## Homo sapiens FEV, Protein FEV [Q99581]

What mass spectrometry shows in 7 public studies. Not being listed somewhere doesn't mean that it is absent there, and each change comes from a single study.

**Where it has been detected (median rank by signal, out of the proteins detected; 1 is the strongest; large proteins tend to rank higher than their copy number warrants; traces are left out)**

BE(2)-C cells | rank 4800 of 7400 (1 study)
SH-SY5Y cells | rank 5300 of 8700 (3 studies, 4800 to 5900)
MAST109 cells | rank 5500 of 8700 (1 study)

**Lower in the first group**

ALKAL2 with lorlatinib vs ALKAL2 alone, 24 h [human NB1 neuroblastoma cells]: 1.5-fold (n=2)
differentiated vs undifferentiated, wild type [human SH-SY5Y neuroblastoma cells]: 6.5-fold (n=3)
retinoic acid in 10% FBS for 6 days vs undifferentiated [human SH-SY5Y neuroblastoma cells]: 2-fold (n=3)
retinoic acid then retinoic acid plus TPA in 10% FBS for 6 days vs undifferentiated [human SH-SY5Y neuroblastoma cells]: 3.9-fold (n=3)
retinoic acid in 3% FBS for 6 days vs undifferentiated [human SH-SY5Y neuroblastoma cells]: 4.9-fold (n=3)
retinoic acid then retinoic acid plus TPA in 3% FBS for 6 days vs undifferentiated [human SH-SY5Y neuroblastoma cells]: 2.8-fold (n=3)